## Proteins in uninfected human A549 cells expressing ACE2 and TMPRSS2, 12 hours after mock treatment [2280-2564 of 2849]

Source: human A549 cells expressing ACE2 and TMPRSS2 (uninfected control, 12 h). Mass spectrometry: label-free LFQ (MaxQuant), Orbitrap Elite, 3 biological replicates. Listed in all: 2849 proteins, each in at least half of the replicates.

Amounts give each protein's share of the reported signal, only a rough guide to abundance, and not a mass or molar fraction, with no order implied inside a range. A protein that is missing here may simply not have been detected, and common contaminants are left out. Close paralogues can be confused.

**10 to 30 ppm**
• AAR2 Protein AAR2 homolog
• ABCF3 ATP-binding cassette sub-family F member 3
• ABHD10 Palmitoyl-protein thioesterase ABHD10, mitochondrial
• ABRAXAS2 BRISC complex subunit Abraxas 2
• ACADSB Short/branched chain specific acyl-CoA dehydrogenase, mitochondrial
• ACTR10 Actin-related protein 10
• ACYP1 Acylphosphatase-1
• ADAM9 Disintegrin and metalloproteinase domain-containing protein 9
• ADD1 Alpha-adducin
• ADD2 Beta-adducin
• AFTPH Aftiphilin
• AHCTF1 Protein ELYS
• AKAP1 A-kinase anchor protein 1, mitochondrial
• ALG1 Chitobiosyldiphosphodolichol beta-mannosyltransferase
• ANAPC7 Anaphase-promoting complex subunit 7
• ANKRD28 Serine/threonine-protein phosphatase 6 regulatory ankyrin repeat subunit A
• AP3S1 AP-3 complex subunit sigma-1
• ARHGAP12 Rho GTPase-activating protein 12
• ARHGEF7 Rho guanine nucleotide exchange factor 7
• ARID1A AT-rich interactive domain-containing protein 1A
• ARIH1 E3 ubiquitin-protein ligase ARIH1
• ARMC1 Armadillo repeat-containing protein 1
• ASCC3 Activating signal cointegrator 1 complex subunit 3
• ATAD1 Outer mitochondrial transmembrane helix translocase
• ATP6V0A1 V-type proton ATPase 116 kDa subunit a 1
• AXL Tyrosine-protein kinase receptor UFO
• BABAM2 BRISC and BRCA1-A complex member 2
• BCS1L Mitochondrial chaperone BCS1
• BICD2 Protein bicaudal D homolog 2
• BIRC6 Dual E2 ubiquitin-conjugating enzyme/E3 ubiquitin-protein ligase BIRC6
• BPNT1 3'(2'),5'-bisphosphate nucleotidase 1
• C11orf54 Ester hydrolase C11orf54
• C8orf33 UPF0488 protein C8orf33
• CCDC137 Coiled-coil domain-containing protein 137
• CCDC97 Coiled-coil domain-containing protein 97
• CD2BP2 CD2 antigen cytoplasmic tail-binding protein 2
• CDC23 Cell division cycle protein 23 homolog
• CDC42SE2 CDC42 small effector protein 2
• CDCP1 CUB domain-containing protein 1
• CDK5 Cyclin-dependent kinase 5
• CDK5RAP3 CDK5 regulatory subunit-associated protein 3
• CEMIP2 Cell surface hyaluronidase CEMIP2
• CEP170 Centrosomal protein of 170 kDa
• CHCHD4 Mitochondrial intermembrane space import and assembly protein 40
• CHD8 Chromodomain-helicase-DNA-binding protein 8
• CHLSN Protein cholesin
• CHMP7 Charged multivesicular body protein 7
• CIAO1 Probable cytosolic iron-sulfur protein assembly protein CIAO1
• CNOT3 CCR4-NOT transcription complex subunit 3
• COA6 Cytochrome c oxidase assembly factor 6 homolog
• COIL Coilin
• COMMD2 COMM domain-containing protein 2
• CORO7 Coronin-7
• CPSF1 Cleavage and polyadenylation specificity factor subunit 1
• CRNKL1 Crooked neck-like protein 1
• CSNK1D/CSNK1E Casein kinase I isoform delta
• CTPS2 CTP synthase 2
• CTSZ Cathepsin Z
• CWF19L1 CWF19-like protein 1
• DAD1 Dolichyl-diphosphooligosaccharide--protein glycosyltransferase subunit DAD1
• DCUN1D1 DCN1-like protein 1
• DCUN1D5 DCN1-like protein 5
• DDX10 Probable ATP-dependent RNA helicase DDX10
• DDX20 Probable ATP-dependent RNA helicase DDX20
• DDX3Y ATP-dependent RNA helicase DDX3Y
• DIP2B Disco-interacting protein 2 homolog B
• DNAJC13 DnaJ homolog subfamily C member 13
• DNTTIP2 Deoxynucleotidyltransferase terminal-interacting protein 2
• DUS2 tRNA-dihydrouridine(20) synthase [NAD(P)+]-like
• EED Polycomb protein EED
• EIF2D Eukaryotic translation initiation factor 2D
• ELP3 Elongator complex protein 3
• EMC7 Endoplasmic reticulum membrane protein complex subunit 7
• EPS8 Epidermal growth factor receptor kinase substrate 8
• ERBIN Erbin
• ERGIC2 Endoplasmic reticulum-Golgi intermediate compartment protein 2
• ERMP1 Endoplasmic reticulum metallopeptidase 1
• EXOSC1 Exosome complex component CSL4
• EXOSC6 Exosome complex component MTR3
• EXOSC7 Exosome complex component RRP42
• EXOSC8 Exosome complex component RRP43
• FAM107B Protein FAM107B
• FERMT1 Fermitin family homolog 1
• FERMT2 Fermitin family homolog 2
• FHL1 Four and a half LIM domains protein 1
• FLAD1 FAD synthase
• FLYWCH2/FLYWCH1 FLYWCH family member 2
• FMNL1 Formin-like protein 1
• FNBP1L Formin-binding protein 1-like
• GADD45GIP1 Large ribosomal subunit protein mL64
• GALNT7 N-acetylgalactosaminyltransferase 7
• GLRX Glutaredoxin-1
• GNPAT Dihydroxyacetone phosphate acyltransferase
• GOLGA5 Golgin subfamily A member 5
• GOPC Golgi-associated PDZ and coiled-coil motif-containing protein
• GOSR2 Golgi SNAP receptor complex member 2
• GSK3B Glycogen synthase kinase-3 beta
• GTF3C3 General transcription factor 3C polypeptide 3
• HEATR3 HEAT repeat-containing protein 3
• HIP1 Huntingtin-interacting protein 1
• HKDC1 Hexokinase HKDC1
• HLTF Helicase-like transcription factor
• HMGB2 High mobility group protein B2
• IFI35 Interferon-induced 35 kDa protein
• IPO8 Importin-8
• IQGAP3 Ras GTPase-activating-like protein IQGAP3
• IREB2 Iron-responsive element-binding protein 2
• KIF11 Kinesin-like protein KIF11
• KIF22 Kinesin-like protein KIF22
• KLC2 Kinesin light chain 2
• KNOP1 Lysine-rich nucleolar protein 1
• L2HGDH L-2-hydroxyglutarate dehydrogenase, mitochondrial
• LAMTOR3 Ragulator complex protein LAMTOR3
• LARP4B La-related protein 4B
• LDAH Lipid droplet-associated hydrolase
• LSM14A Protein LSM14 homolog A
• LUC7L2 Putative RNA-binding protein Luc7-like 2
• LUZP1 Leucine zipper protein 1
• MAK16 Protein MAK16 homolog
• MAP1S Microtubule-associated protein 1S
• MAP7D1 MAP7 domain-containing protein 1
• MARCHF5 E3 ubiquitin-protein ligase MARCHF5
• MICU1 Calcium uptake protein 1, mitochondrial
• MICU2 Calcium uptake protein 2, mitochondrial
• MLH1 DNA mismatch repair protein Mlh1
• MMGT1 ER membrane protein complex subunit 5
• MRM1 rRNA methyltransferase 1, mitochondrial
• MRM3 rRNA methyltransferase 3, mitochondrial
• MRPL14 Large ribosomal subunit protein uL14m
• MRPL2 Large ribosomal subunit protein uL2m
• MRPL3 Large ribosomal subunit protein uL3m
• MRPL41 Large ribosomal subunit protein mL41
• MRPL46 Large ribosomal subunit protein mL46
• MRPL49 Large ribosomal subunit protein mL49
• MRPL58 Large ribosomal subunit protein mL62
• MRPS11 Small ribosomal subunit protein uS11m
• MRPS18A Large ribosomal subunit protein mL66
• MRPS25 Small ribosomal subunit protein mS25
• MRPS9 Small ribosomal subunit protein uS9m
• MT-ND4 NADH-ubiquinone oxidoreductase chain 4
• MTPN Myotrophin
• MYD88 Myeloid differentiation primary response protein MyD88
• MYEF2 Myelin expression factor 2
• MYO5A Unconventional myosin-Va
• NDUFA2 NADH dehydrogenase [ubiquinone] 1 alpha subcomplex subunit 2
• NEK9 Serine/threonine-protein kinase Nek9
• NELFCD Negative elongation factor C/D
• NFKB1 Nuclear factor NF-kappa-B p105 subunit
• NFKB2 Nuclear factor NF-kappa-B p100 subunit
• NHERF2 Na(+)/H(+) exchange regulatory cofactor NHE-RF2
• NIF3L1 NIF3-like protein 1
• NIPSNAP3A Protein NipSnap homolog 3A
• NMI N-myc-interactor
• NPC1 NPC intracellular cholesterol transporter 1
• NPTN Neuroplastin
• NRCAM Neuronal cell adhesion molecule
• NSA2 Ribosome biogenesis protein NSA2 homolog
• NT5C3A Cytosolic 5'-nucleotidase 3A
• NUBP1 Cytosolic Fe-S cluster assembly factor NUBP1
• NUDCD3 NudC domain-containing protein 3
• NUDT9 ADP-ribose pyrophosphatase, mitochondrial
• NUP50 Nuclear pore complex protein Nup50
• OCRL Inositol polyphosphate 5-phosphatase OCRL
• PALM2AKAP2 PALM2 and AKAP2 fusion
• PAPSS2 Bifunctional 3'-phosphoadenosine 5'-phosphosulfate synthase 2
• PDCD2L Programmed cell death protein 2-like
• PEF1 Peflin
• PFKFB3/PFKFB2 6-phosphofructo-2-kinase/fructose-2,6-bisphosphatase 3
• PGM2L1 Glucose 1,6-bisphosphate synthase
• PHAX Phosphorylated adapter RNA export protein
• PIGK GPI-anchor transamidase
• PIGT GPI-anchor transamidase component PIGT
• PIK3R4 Phosphoinositide 3-kinase regulatory subunit 4
• PIP4K2A/PIP4K2B Phosphatidylinositol 5-phosphate 4-kinase type-2 alpha
• PLCD3 1-phosphatidylinositol 4,5-bisphosphate phosphodiesterase delta-3
• PLK1 Serine/threonine-protein kinase PLK1
• PLPP1 Phospholipid phosphatase 1
• POLA1 DNA polymerase alpha catalytic subunit
• POLD3 DNA polymerase delta subunit 3
• POLR1D DNA-directed RNA polymerases I and III subunit RPAC2
• POLR1G DNA-directed RNA polymerase I subunit RPA34
• POLRMT DNA-directed RNA polymerase, mitochondrial
• PPFIBP1 Liprin-beta-1
• PPIH Peptidyl-prolyl cis-trans isomerase H
• PPIL3 Peptidyl-prolyl cis-trans isomerase-like 3
• PPM1A Protein phosphatase 1A
• PPM1B Protein phosphatase 1B
• PPP4R2 Serine/threonine-protein phosphatase 4 regulatory subunit 2
• PPT1 Palmitoyl-protein thioesterase 1
• PQBP1 Polyglutamine-binding protein 1
• PRPF3 U4/U6 small nuclear ribonucleoprotein Prp3
• PRRC2A Protein PRRC2A
• PSMB8 Proteasome subunit beta type-8
• PSME4 Proteasome activator complex subunit 4
• PTGR2 Prostaglandin reductase 2
• PTRHD1 Putative peptidyl-tRNA hydrolase PTRHD1
• PURA Transcriptional activator protein Pur-alpha
• PVR Poliovirus receptor
• PWP2 Periodic tryptophan protein 2 homolog
• RAB35 Ras-related protein Rab-35
• RAB3GAP1 Rab3 GTPase-activating protein catalytic subunit
• RAB5IF GEL complex subunit OPTI
• RAB9A Ras-related protein Rab-9A
• RAI1 Retinoic acid-induced protein 1
• RBM10 RNA-binding protein 10
• RCL1 RNA 3'-terminal phosphate cyclase-like protein
• RCOR1 REST corepressor 1
• REXO4 RNA exonuclease 4
• RFC1 Replication factor C subunit 1
• RGS10 Regulator of G-protein signaling 10
• RIF1 Telomere-associated protein RIF1
• RPA3 Replication protein A 14 kDa subunit
• RPRD2 Regulation of nuclear pre-mRNA domain-containing protein 2
• SCO1 Protein SCO1 homolog, mitochondrial
• SCRN1 Secernin-1
• SDC1 Syndecan-1
• SEC24A Protein transport protein Sec24A
• SEL1L Protein sel-1 homolog 1
• SENP3 Sentrin-specific protease 3
• SETD7 Histone-lysine N-methyltransferase SETD7
• SH3GLB1 Endophilin-B1
• SLC25A12 Electrogenic aspartate/glutamate antiporter SLC25A12, mitochondrial
• SLC25A22 Mitochondrial glutamate carrier 1
• SLC25A4 ADP/ATP translocase 1
• SLC27A4 Long-chain fatty acid transport protein 4
• SLC38A2 Sodium-coupled neutral amino acid symporter 2
• SLX9 Ribosome biogenesis protein SLX9 homolog
• SMCHD1 Structural maintenance of chromosomes flexible hinge domain-containing protein 1
• SMN1 Survival motor neuron protein
• SMPD4 Sphingomyelin phosphodiesterase 4
• SNF8 Vacuolar-sorting protein SNF8
• SNTB2 Beta-2-syntrophin
• SOAT1 Sterol O-acyltransferase 1
• SON Protein SON
• SPTLC2 Serine palmitoyltransferase 2
• STAM2 Signal transducing adapter molecule 2
• STAMBP STAM-binding protein
• STAU2 Double-stranded RNA-binding protein Staufen homolog 2
• STX4 Syntaxin-4
• STXBP2 Syntaxin-binding protein 2
• STXBP3 Syntaxin-binding protein 3
• SYNM Synemin
• SZRD1 SUZ RNA-binding domain-containing
• TACC3 Transforming acidic coiled-coil-containing protein 3
• TAOK3 Serine/threonine-protein kinase TAO3
• TATDN1 Deoxyribonuclease TATDN1
• TBC1D2 TBC1 domain family member 2A
• TBC1D5 TBC1 domain family member 5
• TBL1XR1 F-box-like/WD repeat-containing protein TBL1XR1
• THEM6 Protein THEM6
• TMA16 Translation machinery-associated protein 16
• TMX3 Protein disulfide-isomerase TMX3
• TPBG Trophoblast glycoprotein
• TRA2A Transformer-2 protein homolog alpha
• TRAF2 TNF receptor-associated factor 2
• TRAPPC1 Trafficking protein particle complex subunit 1
• TRIP10 Cdc42-interacting protein 4
• TRIP12 E3 ubiquitin-protein ligase TRIP12
• TRMT5 tRNA (guanine(37)-N(1))-methyltransferase
• TSNAX Translin-associated protein X
• TUBGCP2 Gamma-tubulin complex component 2
• UBE2G1 Ubiquitin-conjugating enzyme E2 G1
• UBE2S Ubiquitin-conjugating enzyme E2 S
• UBL4A Ubiquitin-like protein 4A
• UBXN4 UBX domain-containing protein 4
• UCHL3 Ubiquitin carboxyl-terminal hydrolase isozyme L3
• URB1 Nucleolar pre-ribosomal-associated protein 1
• USP24 Ubiquitin carboxyl-terminal hydrolase 24
• USP47 Ubiquitin carboxyl-terminal hydrolase 47
• UTP6 U3 small nucleolar RNA-associated protein 6 homolog
• VEZF1 Vascular endothelial zinc finger 1
• VPS25 Vacuolar protein-sorting-associated protein 25
• VPS28 Vacuolar protein sorting-associated protein 28 homolog
• VPS35L VPS35 endosomal protein-sorting factor-like
• WASF2 Actin-binding protein WASF2
• WASL Actin nucleation-promoting factor WASL
• WDR44 WD repeat-containing protein 44
• WDR5 WD repeat-containing protein 5
• WTAP Pre-mRNA-splicing regulator WTAP
• WWTR1 WW domain-containing transcription regulator protein 1
• YAP1 Transcriptional coactivator YAP1
• YY1/YY2 Transcriptional repressor protein YY1
• ZC3H18 Zinc finger CCCH domain-containing protein 18
• ZC3HAV1L Zinc finger CCCH-type antiviral protein 1-like
• ZCCHC8 Zinc finger CCHC domain-containing protein 8